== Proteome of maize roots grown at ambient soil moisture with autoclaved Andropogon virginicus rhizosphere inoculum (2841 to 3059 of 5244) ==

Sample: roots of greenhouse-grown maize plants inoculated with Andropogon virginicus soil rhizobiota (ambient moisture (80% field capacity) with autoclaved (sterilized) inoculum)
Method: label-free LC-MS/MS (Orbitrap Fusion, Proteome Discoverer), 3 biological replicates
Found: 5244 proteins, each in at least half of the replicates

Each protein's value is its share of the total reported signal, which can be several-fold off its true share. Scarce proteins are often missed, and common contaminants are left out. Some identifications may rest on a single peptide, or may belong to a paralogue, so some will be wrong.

1,3-beta-glucan synthase (ZEAMMB73_Zm00001d027392) [A0A1D6JLK9]	21 ppm
submitted name: RNA-binding KH domain-containing protein RCF3 (RCF3_3) [A0A3L6DD73]	21 ppm
submitted name: Methylcrotonoyl-CoA carboxylase beta chain mitochondrial (ZEAMMB73_Zm00001d050336) [A0A1D6Q167]	21 ppm
submitted name: Glucose-6-phosphate/phosphate translocator 2 (B6TIJ4)	21 ppm
submitted name: Anthocyanidin 3-O-glucosyltransferase (B6TRK5)	21 ppm
Bifunctional dihydrofolate reductase-thymidylate synthase (LOC541707) [A0A1D6F5H8]	21 ppm
Vacuolar protein sorting-associated protein 35 (LOC100285267) [B6U2K5]	21 ppm
submitted name: Esterase (LOC100273059) [B4FSK3]	21 ppm
Dolichol-phosphate mannosyltransferase subunit 1 (LOC100272978) [B4FS25]	21 ppm
submitted name: Ras-related protein Rab-18 (B6TGJ7)	21 ppm
submitted name: HXXXD-type acyl-transferase family protein (ZEAMMB73_Zm00001d035057) [A0A1D6LE60]	21 ppm
DLH domain-containing protein (Zm00014a_002212) [A0A3L6DNI5]	21 ppm
submitted name: Putative NADH dehydrogenase [ubiquinone] 1 alpha subcomplex subunit 5, mitochondrial (At5g52840_1) [A0A3L6DF13]	21 ppm
ATP-dependent 6-phosphofructokinase (PFK3_0) [A0A3L6DH54]	21 ppm
Protoporphyrinogen oxidase (Q9FYV8)	21 ppm
submitted name: Translin family protein (ZEAMMB73_Zm00001d014122) [A0A1D6GQ32]	21 ppm
submitted name: Long chain acyl-CoA synthetase 9 chloroplastic (LOC103640823) [K7TMN5]	21 ppm
Threonyl-tRNA synthetase (LOC103643444) [A0A1D6KSQ7]	21 ppm
submitted name: Splicing factor U2af small subunit B (U2AF35B_2) [A0A3L6DWW2]	21 ppm
Peroxidase (PRX74_7) [A0A3L6ECH5]	21 ppm
Glucose-6-phosphate isomerase (PGI1_1) [A0A3L6E118]	21 ppm
Ubiquitin carboxyl-terminal hydrolase (LOC100382000) [C0HI50]	21 ppm
submitted name: Vesicle-associated membrane protein 725 (A0A3L6FP62)	21 ppm
MOSC domain-containing protein (C4J336)	21 ppm
submitted name: Thioredoxin H4-1 (A0A3L6E645)	21 ppm
Branched-chain-amino-acid aminotransferase (ZEAMMB73_Zm00001d029848) [A0A1D6K833]	21 ppm
submitted name: La-related protein 6B (LARP6B_3) [A0A317YA81]	21 ppm
submitted name: VAP27 (LOC100191705) [B4F9V2]	21 ppm
submitted name: Nuclear pore complex protein NUP133 (LOC100384809) [A0A1D6PFS8]	21 ppm
DUF4149 domain-containing protein (B6UDZ6)	21 ppm
submitted name: Apyrase 1 (ZEAMMB73_Zm00001d022425) [A0A1D6IML5]	21 ppm
submitted name: Uncharacterized protein (A0A3L6FHF6)	21 ppm
Glycosyltransferase (LOC100284856) [A0A1D6L8V0]	21 ppm
Uveal autoantigen with coiled-coil domains and ankyrin repeats (C0P2J3)	21 ppm
submitted name: LisH and RanBPM domains containing protein (LOC100273042) [K7WFK7]	21 ppm
submitted name: Cylicin-1 (LOC103648259) [A0A1D6F9P3]	21 ppm
submitted name: 187-kDa microtubule-associated protein AIR9 (ZEAMMB73_Zm00001d018795) [A0A1D6HSA6]	21 ppm
Inosine-5'-monophosphate dehydrogenase (B6SKW5)	21 ppm
submitted name: Glutaredoxin-C5 chloroplastic (LOC100273447) [B4FRD4]	21 ppm
DUF7725 domain-containing protein (ZEAMMB73_Zm00001d052723) [A0A1D6QJ70]	21 ppm
Beta-galactosidase (ZEAMMB73_Zm00001d041880) [A0A1D6MYX6]	21 ppm
submitted name: Glycine-rich RNA-binding protein 2 (B6TY06)	21 ppm
Serine/threonine-protein phosphatase (LOC100272642) [A0A1D6LSM6]	21 ppm
submitted name: Nuclear pore complex protein NUP62 (LOC100382780) [A0A1D6G850]	21 ppm
submitted name: Putative proteasome inhibitor (At3g53970) [A0A3L6E0R5]	21 ppm
submitted name: RNA-binding (RRM/RBD/RNP motifs) family protein (ZEAMMB73_Zm00001d042133) [A0A1D6N1L8]	21 ppm
Fumarylacetoacetase (Zm00014a_025874) [A0A3L6F686]	21 ppm
GTD-binding domain-containing protein (Zm00014a_010286) [A0A3L6GE66]	21 ppm
submitted name: Pre-mRNA-processing protein 40A (ZEAMMB73_Zm00001d044573) [A0A1D6NNR7]	21 ppm
submitted name: Cobalt ion binding (LOC100281219) [B7ZZ71]	21 ppm
submitted name: Proline-rich receptor-like protein kinase PERK1 (PERK1_0) [A0A3L6FHF9]	21 ppm
submitted name: DnaJ domain (LOC103646599) [A0A1D6ED23]	20 ppm
submitted name: DAG protein (B6U770)	20 ppm
submitted name: Protein Z (B6SJS2)	20 ppm
Calcium load-activated calcium channel (LOC100382332) [C0P6N0]	20 ppm
submitted name: Nicotinamidase 2 (LOC107228385) [A0A1D6E5R3]	20 ppm
submitted name: Ribonuclease P protein subunit p25-like protein (A0A3L6G4F4)	20 ppm
Dihydroorotase (ZEAMMB73_Zm00001d043445) [B6U6Z4]	20 ppm
submitted name: Heterogeneous nuclear ribonucleoprotein 1 (A0A317Y1G4)	20 ppm
submitted name: ATP-dependent 6-phosphofructokinase 5 chloroplastic (ZEAMMB73_Zm00001d005756) [A0A1D6EPV9]	20 ppm
submitted name: Formate dehydrogenase 1, mitochondrial (Os06g0486800_1) [A0A3L6EIL8]	20 ppm
NAD(P)-bd_dom domain-containing protein (LOC100274377) [B4FTR5]	20 ppm
submitted name: 3-hydroxyisobutyryl-CoA hydrolase 1 (LOC100283469) [B4FIT7]	20 ppm
submitted name: Tricin synthase 1 (A0A3L6F5R0)	20 ppm
submitted name: HOPM interactor 7 (ZEAMMB73_Zm00001d006607) [A0A1D6EYJ9]	20 ppm
60S ribosomal protein L12 (ZEAMMB73_Zm00001d026224) [A0A1D6JDH0]	20 ppm
submitted name: XPA-binding protein 1 (B6TCI7)	20 ppm
WD_REPEATS_REGION domain-containing protein (LOC100192788) [B4FCM3]	20 ppm
submitted name: UDP-glucuronic acid decarboxylase 1 (B6TY47)	20 ppm
submitted name: Harpin-induced 1 (B6TQZ4)	20 ppm
Carboxypeptidase (LOC100280301) [B8A324]	20 ppm
Protein RER1 (C0PF01)	20 ppm
60S ribosomal export protein NMD3 (nmd3_2) [A0A3L6D8F4]	20 ppm
Alpha-mannosidase (ZEAMMB73_Zm00001d030285) [A0A1D6KBS2]	20 ppm
submitted name: Ubiquitin-conjugating enzyme E2 2 (ZEAMMB73_Zm00001d018884) [A0A1D6HT19]	20 ppm
submitted name: Putative phosphoinositide phosphatase SAC9 (ZEAMMB73_Zm00001d053935) [A0A1D6QTN8]	20 ppm
submitted name: TIP41-like family protein (ZEAMMB73_Zm00001d013225) [A0A1D6GGM9]	20 ppm
submitted name: Fumarylacetoacetate (FAA) hydrolase family (LOC100272625) [B4FRJ7]	20 ppm
submitted name: Protein decapping 5 (ZEAMMB73_Zm00001d008439) [A0A1D6FCY8]	20 ppm
Serine/threonine-protein phosphatase (C0HHP5)	20 ppm
submitted name: NADH dehydrogenase [ubiquinone] 1 beta subcomplex subunit 2 (LOC100275017) [C0PMW0]	20 ppm
DNA-directed RNA polymerase subunit beta (A0A317Y2J3)	20 ppm
submitted name: Annexin-like protein RJ4 (B6SUM2)	20 ppm
Ubiquinol-cytochrome c chaperone domain-containing protein (LOC100382858) [C0PB92]	20 ppm
submitted name: Argonaute2a (ZEAMMB73_Zm00001d002316) [A0A1D6DZF2]	20 ppm
submitted name: 2,3-dimethylmalate lyase (Dml_1) [A0A3L6G7D7]	20 ppm
submitted name: Putative glutathione S-transferase GSTU6 (Zm00014a_032470) [A0A317Y824]	20 ppm
submitted name: Putative copper-transporting ATPase HMA5 (A0A3L6ESV2)	20 ppm
Mannosyltransferase (ZEAMMB73_Zm00001d039403) [A0A1D6MG88]	20 ppm
submitted name: Cytosolic purine 5-nucleotidase (LOC100284660) [B6TW66]	20 ppm
submitted name: Ubiquitin carrier protein 7 (ZEAMMB73_Zm00001d012421) [A0A1D6G8P2]	20 ppm
submitted name: Nitrilase-like protein 2 (LOC100273413) [K7TN80]	20 ppm
submitted name: CDPK-related protein kinase (Q41791)	20 ppm
submitted name: Cytochrome P450 76C1 (CYP76C1) [A0A317YLC1]	20 ppm
submitted name: 26S proteasome non-ATPase regulatory subunit 7 homolog A (LOC100276453) [B4FT82]	20 ppm
submitted name: Cytochrome P450 84A1 (CYP84A1_1) [A0A3L6EN53]	20 ppm
submitted name: Thioredoxin domain-containing protein PLP3B (LOC100282791) [C0HF65]	20 ppm
FG-GAP repeat-containing protein (Zm00014a_029976) [A0A3L6ELF1]	20 ppm
submitted name: Temperature-induced lipocalin-1 (LOC100286188) [A0A1D6KNU5]	20 ppm
submitted name: Heat shock 70 kDa protein 17 (LOC103653979) [A0A1D6Q8C9]	20 ppm
submitted name: 2-keto-3-deoxy-L-rhamnonate aldolase (rhmA) [A0A3L6FY95]	20 ppm
submitted name: Beta-fructofuranosidase, insoluble isoenzyme 2 (B6U1H5)	20 ppm
submitted name: FIP1 (B6TUE5)	20 ppm
submitted name: Metal transporter Nramp2 (A0A3L6DC54)	20 ppm
submitted name: Putative ubiquitin-conjugating enzyme family (LOC101202705) [B6SIC6]	20 ppm
Phosphopyruvate hydratase (ENO1_3) [A0A3L6G1K2]	20 ppm
Remorin_C domain-containing protein (B4FU81)	20 ppm
Carboxypeptidase (LOC100282964) [C0P8L3]	20 ppm
submitted name: 2-isopropylmalate synthase A (IPMSA_7) [A0A3L6E884]	20 ppm
COP9 signalosome complex subunit 3 (ZEAMMB73_Zm00001d049652) [A0A1D6PWV8]	20 ppm
Nudix hydrolase domain-containing protein (B6TIH5)	20 ppm
submitted name: 26S proteasome non-ATPase regulatory subunit 12 homolog B (LOC103627906) [A0A1D6HPZ2]	20 ppm
submitted name: Nuclear pore complex protein NUP1 (ZEAMMB73_Zm00001d034371) [A0A1D6L6Z4]	20 ppm
Aldose 1-epimerase (LOC100272618) [B4FPM2]	20 ppm
H(+)-exporting diphosphatase (Zm00014a_002734) [A0A3L6E623]	19 ppm
submitted name: Clathrin interactor EPSIN 1 (EPSIN1) [A0A3L6FW16]	19 ppm
submitted name: Protein G1-like8 (G1L8) [A0A3L6DJ17]	19 ppm
submitted name: L-allo-threonine aldolase (LOC100282861) [A0A1D6JAH6]	19 ppm
submitted name: Late embryogenesis abundant (LEA) hydroxyproline-rich glycoprotein family (LOC100279368) [B7ZXT7]	19 ppm
submitted name: Glutathione S-transferase GSTU6 (LOC541848) [B6U577]	19 ppm
Selenoprotein H (C0PNK2)	19 ppm
submitted name: Chaperone protein dnaJ A6 chloroplastic (ZEAMMB73_Zm00001d024635) [A0A1D6J0T0]	19 ppm
submitted name: Protein IN2-1 B (GSTZ5_0) [A0A3L6D8W3]	19 ppm
Uncharacterized protein (LOC100274833) [B6SJW3]	19 ppm
Endoplasmic reticulum vesicle transporter protein (C0PIW6)	19 ppm
submitted name: Actin depolymerizing factor3 (ZEAMMB73_Zm00001d034644) [B4FEJ6]	19 ppm
submitted name: 26S proteasome non-ATPase regulatory subunit 4-like protein (LOC100272940) [B4FRU4]	19 ppm
Peptidylprolyl isomerase (LOC100280699) [B4G033]	19 ppm
Deubiquitinating enzyme MINDY-3 (Zm00014a_019665) [A0A3L6G946]	19 ppm
Leucine zipper-EF-hand-containing transmembrane protein 1 (LETM1_0) [A0A3L6EMF6]	19 ppm
submitted name: Tetratricopeptide repeat (TPR)-like superfamily protein (ZEAMMB73_Zm00001d048119) [A0A1D6PHS1]	19 ppm
submitted name: Alpha/beta-Hydrolases superfamily protein (ZEAMMB73_Zm00001d037354) [A0A1D6LWY2]	19 ppm
Glycosyltransferase (B4FSH2)	19 ppm
submitted name: CDK5RAP3-like protein (LOC100279955) [B4F9F0]	19 ppm
Formation of crista junctions protein 1 (Zm00014a_015011) [A0A3L6G2E4]	19 ppm
submitted name: Polygalacturonase (LOC100282589) [B6T994]	19 ppm
T-complex protein 1 subunit gamma (LOC103654781) [C0PL01]	19 ppm
submitted name: Serrate RNA effector molecule (ZEAMMB73_Zm00001d014655) [B7ZXU2]	19 ppm
Ubiquitinyl hydrolase 1 (LOC103651156) [A0A1D6NAF8]	19 ppm
submitted name: 1-aminocyclopropane-1-carboxylate oxidase2 (LOC100382364) [C0PFZ6]	19 ppm
submitted name: Pleckstrin homology (PH) domain superfamily protein (ZEAMMB73_Zm00001d012754) [A0A1D6GC20]	19 ppm
Nicotinate phosphoribosyltransferase (LOC100274271) [C0PHJ7]	19 ppm
Chlorophyll a-b binding protein, chloroplastic (ZEAMMB73_Zm00001d039040) [B4FQ80]	19 ppm
submitted name: Rho-related protein from plants 1 (ZEAMMB73_Zm00001d018004) [A0A1D6HJY4]	19 ppm
submitted name: Salt tolerance protein (B6STY9)	19 ppm
submitted name: Ubiquitin domain containing 1 (LOC100285566) [B6U6S0]	19 ppm
Peroxin-14 (LOC100283640) [A0A1D6FWP2]	19 ppm
submitted name: Nucleoside transporter (B6U145)	19 ppm
non-specific serine/threonine protein kinase (LOC100381559) [C0HH11]	19 ppm
Coiled-coil domain-containing protein (LOC107648858) [A0A096RL35]	19 ppm
RING-type E3 ubiquitin transferase (LOC100501378) [A0A1D6LDT6]	19 ppm
submitted name: Mitochondrial substrate carrier family protein (LOC100279872) [K7WAE2]	19 ppm
Glycosyltransferase (LOC100282905) [A0A1D6MAF6]	19 ppm
H(+)-exporting diphosphatase (ZEAMMB73_Zm00001d041420) [A0A1D6MW00]	19 ppm
Cysteine synthase (LOC100216722) [C0PCX2]	19 ppm
submitted name: DNAJ heat shock N-terminal domain-containing protein (LOC103636214) [K7W0M3]	19 ppm
submitted name: Acyl-desaturase (B6TWQ9)	19 ppm
Threonine dehydratase (ZEAMMB73_Zm00001d013427) [A0A1D6GJ71]	19 ppm
submitted name: Thaumatin-like protein 1a (TL1_4) [A0A3L6EAF3]	19 ppm
NEDD8-activating enzyme E1 catalytic subunit (ZEAMMB73_Zm00001d008256) [A0A1D6FBA3]	19 ppm
Mitochondrial ATP synthase subunit G protein (Zm00014a_022579) [A0A3L6FC72]	19 ppm
Golgi apparatus membrane protein TVP23 (ECH_0) [A0A3L6DIE7]	19 ppm
26S proteasome non-ATPase regulatory subunit 1 homolog (LOC100274443) [A0A1D6PTZ0]	19 ppm
submitted name: Rab28 protein (LOC103631743) [A0A1D6JP57]	19 ppm
Glucan endo-1,3-beta-D-glucosidase (LOC103652987) [A0A1D6PTZ2]	19 ppm
submitted name: Lichenase-2 (LOC100282076) [B6T391]	19 ppm
submitted name: Mitochondrial acidic protein mam33 (A0A3L6FC60)	19 ppm
submitted name: Acidic leucine-rich nuclear phosphoprotein 32-related protein 2 (A0A317YF74)	19 ppm
submitted name: WD-repeat protein RBAP2 (ZEAMMB73_Zm00001d043682) [A0A1D6NE88]	19 ppm
Tubulin alpha chain (A0A317YCF4)	19 ppm
submitted name: SEC12-like protein 1 (Zm00014a_006657) [A0A3L6E0K3]	19 ppm
Endoplasmic reticulum transmembrane protein (LOC100284581) [B6SIK5]	19 ppm
submitted name: Putative chromatin-remodeling factor family (ZEAMMB73_Zm00001d009312) [A0A1D6FIQ5]	19 ppm
Protein transport protein SEC23 (LOC100384491) [A0A1D6ERI0]	18 ppm
PWWP domain-containing protein (Zm00014a_027807) [A0A3L6DQ58]	18 ppm
Usp domain-containing protein (B6TL46)	18 ppm
submitted name: Protein NDR1 (NDR1) [A0A3L6DY71]	18 ppm
submitted name: Nuclear pore complex protein NUP205 (LOC103626805) [A0A1D6H3M2]	18 ppm
submitted name: Eukaryotic translation initiation factor 4B1 (EIF4B_0) [A0A3L6FQE6]	18 ppm
Cytokinin riboside 5'-monophosphate phosphoribohydrolase (LOC100285847) [C0P5X3]	18 ppm
submitted name: Caffeoyl-CoA O-methyltransferase (CCOAOMT) [A0A3L6FYG8]	18 ppm
TBCC domain-containing protein 1 (LOC100277826) [B6U0E2]	18 ppm
submitted name: Ras-related protein Rab11C (LOC100283324) [B6TH40]	18 ppm
submitted name: Nascent polypeptide-associated complex subunit alpha-like protein (NACA_0) [A0A317Y9Q9]	18 ppm
GDP-mannose 4,6-dehydratase (LOC103638108) [K7W6W9]	18 ppm
submitted name: Stromal cell-derived factor 2 (LOC100284622) [B6TVP8]	18 ppm
Maternal effect embryo arrest 59 (Zm00014a_007539) [A0A3L6EFS5]	18 ppm
Uncharacterized protein (Zm00014a_005700) [A0A3L6FAK0]	18 ppm
Protein CASP (ZEAMMB73_Zm00001d013444) [A0A1D6GJK4]	18 ppm
Chitinase (A0A3L6EIS2)	18 ppm
Lipoxygenase (B8A0D8)	18 ppm
submitted name: Protein arginine N-methyltransferase 1.1 (ZEAMMB73_Zm00001d020188) [A0A096PR83]	18 ppm
submitted name: Alkane hydroxylase MAH1 (CYP96A15_0) [A0A3L6DKR0]	18 ppm
submitted name: Mitochondrial glycoprotein (LOC100283220) [B6TFV4]	18 ppm
submitted name: AP-1 complex subunit sigma-2 (ZEAMMB73_Zm00001d034337) [A0A1D6L6Q4]	18 ppm
COP9 signalosome complex subunit 6 (LOC100284689) [B6TWG6]	18 ppm
Aspartate carbamoyltransferase (LOC100282482) [B6T7U2]	18 ppm
submitted name: Pi starvation-induced protein (B6SYB8)	18 ppm
Transferring glycosyl group transferase (B6SLH5)	18 ppm
Golgi to ER traffic protein 4 (B4F8J4)	18 ppm
submitted name: Alpha/beta-Hydrolases superfamily protein (LOC100382242) [C0HDV1]	18 ppm
submitted name: Dephospho-CoA kinase (A0A317YKC8)	18 ppm
Protein kinase domain-containing protein (B6TCJ3)	18 ppm
submitted name: Putative signal peptidase complex subunit 1 (At2g22425_0) [A0A3L6ENE8]	18 ppm
60S ribosomal protein L36 (LOC100283331) [B6SGX0]	18 ppm
submitted name: D-alanine--D-alanine ligase family (LOC100383342) [A0A1D6F4U5]	18 ppm
submitted name: Calmodulin-binding transcription activator 2 (ZEAMMB73_Zm00001d014286) [A0A1D6GRP2]	18 ppm
submitted name: Pentatricopeptide repeat-containing protein mitochondrial (LOC103650031) [A0A1D6MR04]	18 ppm
submitted name: Glycolipid transfer protein 1 (A0A3L6F0R4)	18 ppm
submitted name: Putative DUF21 domain-containing protein (LOC100382675) [C0P9Q9]	18 ppm
submitted name: Succinate-semialdehyde dehydrogenase (Acetylating) (A0A3L6F3I1)	18 ppm
submitted name: Leucoanthocyanidin reductase (B6SUK5)	18 ppm
AP-2 complex subunit alpha (ZEAMMB73_Zm00001d027333) [A0A1D6JKZ4]	18 ppm
submitted name: ATPase inhibitor (B6TWT8)	18 ppm
submitted name: Eukaryotic aspartyl protease family protein (ZEAMMB73_Zm00001d016477) [A0A1D6H814]	18 ppm
RPN13_C domain-containing protein (Zm00014a_006350) [A0A3L6E8A1]	18 ppm
submitted name: HMG-Y-related protein A (HMGIY2_1) [A0A3L6DWJ0]	18 ppm
Glucan endo-1,3-beta-D-glucosidase (Zm00014a_011293) [A0A3L6DYA6]	18 ppm
submitted name: p-loop containing nucleoside triphosphate hydrolase superfamily protein (ZEAMMB73_Zm00001d033292) [A0A1D6KXH4]	18 ppm